== UBE2I – Ubiquitin conjugating enzyme E2 I in Equus caballus ==

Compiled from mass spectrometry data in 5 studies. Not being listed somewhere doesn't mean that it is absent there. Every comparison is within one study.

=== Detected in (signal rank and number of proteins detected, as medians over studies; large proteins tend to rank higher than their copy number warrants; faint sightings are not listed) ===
endometrium | rank 320 of 2000 (1 study)
articular cartilage | rank 730 of 3000 (1 study)
superficial digital flexor tendon | rank 1200 of 4600 (1 study)
deep digital flexor tendon | rank 1400 of 3900 (1 study)
common digital extensor tendon | rank 1400 of 3800 (1 study)
left atrium | rank 1400 of 3500 (2 studies, 380 to 2400)
right atrium | rank 2400 of 4800 (1 study)
left ventricle | rank 2400 of 4500 (1 study)
right ventricle | rank 2500 of 4600 (1 study)